**Proteome of human MV4-11 acute myeloid leukemia cells (Glu-C digest) (rows 1–193 of 2509)**

MV4-11 is a human acute myeloid leukemia cell line with monocytic features. Whole cells from steady-state culture were digested with Glu-C, a protease cleaving after glutamate that gives peptides complementary to trypsin. The extra coverage supports detection of sequence variants predicted from genome and transcriptome data.

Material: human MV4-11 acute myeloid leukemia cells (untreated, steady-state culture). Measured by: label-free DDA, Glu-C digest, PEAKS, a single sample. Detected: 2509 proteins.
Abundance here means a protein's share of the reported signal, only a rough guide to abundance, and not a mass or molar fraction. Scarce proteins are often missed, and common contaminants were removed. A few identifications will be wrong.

| rank | gene | protein | amount (%) |
| --- | --- | --- | --- |
| 1 | HSPD1 | 60 kDa heat shock protein, mitochondrial | 3 |
| 2 | P4HB | Protein disulfide-isomerase | 1.8 |
| 3 | MSN | Moesin | 1.7 |
| 4 | NCL | Nucleolin | 1.7 |
| 5 | VIM | Vimentin | 1.7 |
| 6 | PGK1 | Phosphoglycerate kinase 1 | 1.6 |
| 7 | HSPA5 | Endoplasmic reticulum chaperone BiP | 1.5 |
| 8 | HSPA8 | Heat shock cognate 71 kDa protein | 1.4 |
| 9 | MYH9 | Myosin-9 | 1.3 |
| 10 | ENO1 | Alpha-enolase | 1.2 |
| 11 | EEF2 | Elongation factor 2 | 1.1 |
| 12 | CORO1A | Coronin-1A | 0.92 |
| 13 | HSP90AB1 | Heat shock protein HSP 90-beta | 0.9 |
| 14 | LMNB1 | Lamin-B1 | 0.89 |
| 15 | ATP5F1B | ATP synthase F(1) complex subunit beta, mitochondrial | 0.82 |
| 16 | STMN1 | Stathmin | 0.8 |
| 17 | HSP90AA1 | Heat shock protein HSP 90-alpha | 0.8 |
| 18 | PPIA | Peptidyl-prolyl cis-trans isomerase A | 0.78 |
| 19 | CALM2 | Calmodulin-2 | 0.7 |
| 20 | PDIA3 | Protein disulfide-isomerase A3 | 0.68 |
| 21 | RPS3A | Small ribosomal subunit protein eS1 | 0.66 |
| 22 | HSP90B1 | Endoplasmin | 0.65 |
| 23 | CALR | Calreticulin | 0.6 |
| 24 | CCT8 | T-complex protein 1 subunit theta | 0.59 |
| 25 | H4C1 | Histone H4 | 0.58 |
| 26 | RPS19 | Small ribosomal subunit protein eS19 | 0.58 |
| 27 | HNRNPM | Heterogeneous nuclear ribonucleoprotein M | 0.58 |
| 28 | TLN1 | Talin-1 | 0.58 |
| 29 | PRKCSH | Glucosidase 2 subunit beta | 0.57 |
| 30 | HNRNPA2B1 | Heterogeneous nuclear ribonucleoproteins A2/B1 | 0.56 |
| 31 | TPI1 | Triosephosphate isomerase | 0.55 |
| 32 | EEF1A1 | Elongation factor 1-alpha 1 | 0.54 |
| 33 | COTL1 | Coactosin-like protein | 0.52 |
| 34 | LGALS1 | Galectin-1 | 0.49 |
| 35 | ITGAL | Integrin alpha-L | 0.49 |
| 36 | ERP29 | Endoplasmic reticulum resident protein 29 | 0.47 |
| 37 | NACA | Nascent polypeptide-associated complex subunit alpha, muscle-specific form | 0.45 |
| 38 | RPS5 | Small ribosomal subunit protein uS7 | 0.44 |
| 39 | HMGB1 | High mobility group protein B1 | 0.42 |
| 40 | PFN1 | Profilin-1 | 0.41 |
| 41 | RPS17 | Small ribosomal subunit protein eS17 | 0.41 |
| 42 | RNH1 | Ribonuclease inhibitor | 0.4 |
| 43 | FLNA | Filamin-A | 0.4 |
| 44 | TCP1 | T-complex protein 1 subunit alpha | 0.4 |
| 45 | XRCC5 | X-ray repair cross-complementing protein 5 | 0.38 |
| 46 | PRDX3 | Thioredoxin-dependent peroxide reductase, mitochondrial | 0.38 |
| 47 | PRKDC | DNA-dependent protein kinase catalytic subunit | 0.38 |
| 48 | CAPRIN1 | Caprin-1 | 0.38 |
| 49 | VCP | Transitional endoplasmic reticulum ATPase | 0.36 |
| 50 | CCT2 | T-complex protein 1 subunit beta | 0.35 |
| 51 | YBX1 | Y-box-binding protein 1 | 0.35 |
| 52 | CLIC1 | Chloride intracellular channel protein 1 | 0.35 |
| 53 | FABP5 | Fatty acid-binding protein 5 | 0.35 |
| 54 | HMGN2 | Non-histone chromosomal protein HMG-17 | 0.34 |
| 55 | UBA1 | Ubiquitin-like modifier-activating enzyme 1 | 0.34 |
| 56 | XRCC6 | X-ray repair cross-complementing protein 6 | 0.34 |
| 57 | PARK7 | Parkinson disease protein 7 | 0.31 |
| 58 | PHB1 | Prohibitin 1 | 0.31 |
| 59 | PARP1 | Poly [ADP-ribose] polymerase 1 | 0.31 |
| 60 | ANP32A | Acidic leucine-rich nuclear phosphoprotein 32 family member A | 0.3 |
| 61 | PEBP1 | Phosphatidylethanolamine-binding protein 1 | 0.3 |
| 62 | RPS3 | Small ribosomal subunit protein uS3 | 0.29 |
| 63 | CD44 | CD44 antigen | 0.29 |
| 64 | SSB | Lupus La protein | 0.29 |
| 65 | RPL21 | Large ribosomal subunit protein eL21 | 0.29 |
| 66 | TUFM | Elongation factor Tu, mitochondrial | 0.28 |
| 67 | PDCD5 | Programmed cell death protein 5 | 0.28 |
| 68 | LCP1 | Plastin-2 | 0.28 |
| 69 | RPS7 | Small ribosomal subunit protein eS7 | 0.27 |
| 70 | CANX | Calnexin | 0.27 |
| 71 | PGD | 6-phosphogluconate dehydrogenase, decarboxylating | 0.27 |
| 72 | SF3B2 | Splicing factor 3B subunit 2 | 0.27 |
| 73 | RPL32 | Large ribosomal subunit protein eL32 | 0.26 |
| 74 | PDIA6 | Protein disulfide-isomerase A6 | 0.26 |
| 75 | HSPA9 | Stress-70 protein, mitochondrial | 0.26 |
| 76 | HNRNPH1 | Heterogeneous nuclear ribonucleoprotein H | 0.25 |
| 77 | TALDO1 | Transaldolase | 0.25 |
| 78 | AARS1 | Alanine--tRNA ligase, cytoplasmic | 0.25 |
| 79 | RPS12 | Small ribosomal subunit protein eS12 | 0.25 |
| 80 | ANP32B | Acidic leucine-rich nuclear phosphoprotein 32 family member B | 0.25 |
| 81 | GSTP1 | Glutathione S-transferase P | 0.25 |
| 82 | LMNA | Prelamin-A/C | 0.25 |
| 83 | S100A4 | Protein S100-A4 | 0.25 |
| 84 | EIF4A1 | Eukaryotic initiation factor 4A-I | 0.25 |
| 85 | TRIM28 | Transcription intermediary factor 1-beta | 0.24 |
| 86 | CFL1 | Cofilin-1 | 0.24 |
| 87 | TXN | Thioredoxin | 0.24 |
| 88 | HNRNPL | Heterogeneous nuclear ribonucleoprotein L | 0.23 |
| 89 | RPL23 | Large ribosomal subunit protein uL14 | 0.23 |
| 90 | RAN | GTP-binding nuclear protein Ran | 0.22 |
| 91 | FEN1 | Flap endonuclease 1 | 0.22 |
| 92 | PKM | Pyruvate kinase PKM | 0.22 |
| 93 | DHX9 | ATP-dependent RNA helicase A | 0.22 |
| 94 | HNRNPU | Heterogeneous nuclear ribonucleoprotein U | 0.22 |
| 95 | PCNA | Proliferating cell nuclear antigen | 0.22 |
| 96 | FKBP4 | Peptidyl-prolyl cis-trans isomerase FKBP4 | 0.22 |
| 97 | MTHFD1 | C-1-tetrahydrofolate synthase, cytoplasmic | 0.21 |
| 98 | HYOU1 | Hypoxia up-regulated protein 1 | 0.21 |
| 99 | NHERF1 | Na(+)/H(+) exchange regulatory cofactor NHE-RF1 | 0.21 |
| 100 | TAGLN2 | Transgelin-2 | 0.21 |
| 101 | KPNB1 | Importin subunit beta-1 | 0.21 |
| 102 | ATP5PF | ATP synthase peripheral stalk subunit F6, mitochondrial | 0.21 |
| 103 | SRSF3 | Serine/arginine-rich splicing factor 3 | 0.21 |
| 104 | PDIA4 | Protein disulfide-isomerase A4 | 0.21 |
| 105 | YWHAE | 14-3-3 protein epsilon | 0.2 |
| 106 | NUDC | Nuclear migration protein nudC | 0.2 |
| 107 | ITGB2 | Integrin beta-2 | 0.2 |
| 108 | HLA-DRA | HLA class II histocompatibility antigen, DR alpha chain | 0.2 |
| 109 | SOD1 | Superoxide dismutase [Cu-Zn] | 0.2 |
| 110 | YWHAB | 14-3-3 protein beta/alpha | 0.2 |
| 111 | TPR | Nucleoprotein TPR | 0.19 |
| 112 | EEF1B2 | Elongation factor 1-beta | 0.19 |
| 113 | TKT | Transketolase | 0.19 |
| 114 | ALDOA | Fructose-bisphosphate aldolase A | 0.19 |
| 115 | PLIN3 | Perilipin-3 | 0.19 |
| 116 | HNRNPF | Heterogeneous nuclear ribonucleoprotein F | 0.19 |
| 117 | CCT4 | T-complex protein 1 subunit delta | 0.18 |
| 118 | RPS20 | Small ribosomal subunit protein uS10 | 0.18 |
| 119 | IQGAP1 | Ras GTPase-activating-like protein IQGAP1 | 0.18 |
| 120 | STOML2 | Stomatin-like protein 2, mitochondrial | 0.18 |
| 121 | ACTR3 | Actin-related protein 3 | 0.18 |
| 122 | VASP | Vasodilator-stimulated phosphoprotein | 0.18 |
| 123 | VAMP8 | Vesicle-associated membrane protein 8 | 0.18 |
| 124 | LONP1 | Lon protease homolog, mitochondrial | 0.17 |
| 125 | BSG | Basigin | 0.17 |
| 126 | RPLP0 | Large ribosomal subunit protein uL10 | 0.17 |
| 127 | HSPE1 | 10 kDa heat shock protein, mitochondrial | 0.17 |
| 128 | RPN1 | Dolichyl-diphosphooligosaccharide--protein glycosyltransferase subunit 1 | 0.17 |
| 129 | EIF3G | Eukaryotic translation initiation factor 3 subunit G | 0.16 |
| 130 | VDAC1 | Non-selective voltage-gated ion channel VDAC1 | 0.16 |
| 131 | RPL3 | Large ribosomal subunit protein uL3 | 0.16 |
| 132 | PABPC1 | Polyadenylate-binding protein 1 | 0.16 |
| 133 | EPRS1 | Bifunctional glutamate/proline--tRNA ligase | 0.16 |
| 134 | ARHGDIA | Rho GDP-dissociation inhibitor 1 | 0.16 |
| 135 | LDHB | L-lactate dehydrogenase B chain | 0.16 |
| 136 | H1-2 | Histone H1.2 | 0.16 |
| 137 | ARHGDIB | Rho GDP-dissociation inhibitor 2 | 0.16 |
| 138 | RPS2 | Small ribosomal subunit protein uS5 | 0.16 |
| 139 | ACAT1 | Acetyl-CoA acetyltransferase, mitochondrial | 0.16 |
| 140 | MTPN | Myotrophin | 0.16 |
| 141 | YARS1 | Tyrosine--tRNA ligase, cytoplasmic | 0.16 |
| 142 | MYDGF | Myeloid-derived growth factor | 0.15 |
| 143 | RAC2 | Ras-related C3 botulinum toxin substrate 2 | 0.15 |
| 144 | IMPDH2 | Inosine-5'-monophosphate dehydrogenase 2 | 0.15 |
| 145 | RPL7A | Large ribosomal subunit protein eL8 | 0.15 |
| 146 | RPS14 | Small ribosomal subunit protein uS11 | 0.15 |
| 147 | ARPC1B | Actin-related protein 2/3 complex subunit 1B | 0.15 |
| 148 | MDH2 | Malate dehydrogenase, mitochondrial | 0.15 |
| 149 | ICAM1 | Intercellular adhesion molecule 1 | 0.15 |
| 150 | ECH1 | Delta(3,5)-Delta(2,4)-dienoyl-CoA isomerase, mitochondrial | 0.15 |
| 151 | MCM6 | DNA replication licensing factor MCM6 | 0.15 |
| 152 | PRDX5 | Peroxiredoxin-5, mitochondrial | 0.15 |
| 153 | C1QBP | Complement component 1 Q subcomponent-binding protein, mitochondrial | 0.15 |
| 154 | SLC1A5 | Neutral amino acid transporter B(0) | 0.14 |
| 155 | ATP5F1C | ATP synthase F(1) complex subunit gamma, mitochondrial | 0.14 |
| 156 | CAPG | Macrophage-capping protein | 0.14 |
| 157 | RPL11 | Large ribosomal subunit protein uL5 | 0.14 |
| 158 | UBA2 | SUMO-activating enzyme subunit 2 | 0.14 |
| 159 | SND1 | Staphylococcal nuclease domain-containing protein 1 | 0.14 |
| 160 | PSME1 | Proteasome activator complex subunit 1 | 0.14 |
| 161 | PTGES3 | Prostaglandin E synthase 3 | 0.14 |
| 162 | HNRNPUL2 | Heterogeneous nuclear ribonucleoprotein U-like protein 2 | 0.14 |
| 163 | ILF2 | Interleukin enhancer-binding factor 2 | 0.14 |
| 164 | DPYSL2 | Dihydropyrimidinase-related protein 2 | 0.14 |
| 165 | G3BP1 | Ras GTPase-activating protein-binding protein 1 | 0.14 |
| 166 | ARPC2 | Actin-related protein 2/3 complex subunit 2 | 0.14 |
| 167 | EEF1G | Elongation factor 1-gamma | 0.14 |
| 168 | RPL37 | Large ribosomal subunit protein eL37 | 0.14 |
| 169 | CAD | Multifunctional protein CAD | 0.14 |
| 170 | MTDH | Protein LYRIC | 0.14 |
| 171 | PPM1G | Protein phosphatase 1G | 0.13 |
| 172 | CLTC | Clathrin heavy chain 1 | 0.13 |
| 173 | USP5 | Ubiquitin carboxyl-terminal hydrolase 5 | 0.13 |
| 174 | COX4I1 | Cytochrome c oxidase subunit 4 isoform 1, mitochondrial | 0.13 |
| 175 | IGF2BP2 | Insulin-like growth factor 2 mRNA-binding protein 2 | 0.13 |
| 176 | EEF1D | Elongation factor 1-delta | 0.13 |
| 177 | ACLY | ATP-citrate synthase | 0.13 |
| 178 | TXLNA | Alpha-taxilin | 0.12 |
| 179 | CCT6A | T-complex protein 1 subunit zeta | 0.12 |
| 180 | GMPS | GMP synthase [glutamine-hydrolyzing] | 0.12 |
| 181 | PHB2 | Prohibitin-2 | 0.12 |
| 182 | CAT | Catalase | 0.12 |
| 183 | PSMA5 | Proteasome subunit alpha type-5 | 0.12 |
| 184 | DYNC1H1 | Cytoplasmic dynein 1 heavy chain 1 | 0.12 |
| 185 | RPL4 | Large ribosomal subunit protein uL4 | 0.12 |
| 186 | RPL13 | Large ribosomal subunit protein eL13 | 0.12 |
| 187 | AHSA1 | Activator of 90 kDa heat shock protein ATPase homolog 1 | 0.12 |
| 188 | CCAR2 | Cell cycle and apoptosis regulator protein 2 | 0.12 |
| 189 | CDC37 | Hsp90 co-chaperone Cdc37 | 0.12 |
| 190 | HNRNPA0 | Heterogeneous nuclear ribonucleoprotein A0 | 0.11 |
| 191 | YWHAQ | 14-3-3 protein theta | 0.11 |
| 192 | YWHAG | 14-3-3 protein gamma | 0.11 |
| 193 | PLEK | Pleckstrin | 0.11 |

Chaperones, moesin, nucleolin and vimentin lead the list, and leukocyte proteins such as coronin-1A and integrin alpha-L (ITGAL) rank high. Histone H4 sits lower than in tryptic digests, a consequence of the protease used.